PLXND1 Sema domain-containing protein in Gallus gallus

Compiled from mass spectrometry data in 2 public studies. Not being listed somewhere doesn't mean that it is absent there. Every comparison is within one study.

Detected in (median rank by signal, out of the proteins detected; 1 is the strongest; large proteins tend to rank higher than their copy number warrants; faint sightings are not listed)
* blood plasma — no. 420 of 660 (1 study)

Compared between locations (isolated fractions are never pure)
* Gallus gallus embryo cells; migrasomes (collagen) vs cell body: 3.3× higher (n=3)
* Gallus gallus embryo cells; migrasomes (trypsin) vs cell body: 2.4× higher (n=2)